## PS 18:0_16:1

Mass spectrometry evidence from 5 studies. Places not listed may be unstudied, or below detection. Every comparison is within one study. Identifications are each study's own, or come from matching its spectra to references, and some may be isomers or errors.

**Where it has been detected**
- A549 cells (Homo sapiens) — 1 study
- A549 cells (Homo sapiens with Rickettsia parkeri) — 1 study
- HCT116 spheroids (Homo sapiens) — 1 study
- HT-29 spheroids (Homo sapiens) — 1 study
- ear skin (Mus musculus) — 1 study
- liver (Mus musculus) — 1 study
- retina (Mus musculus) — 1 study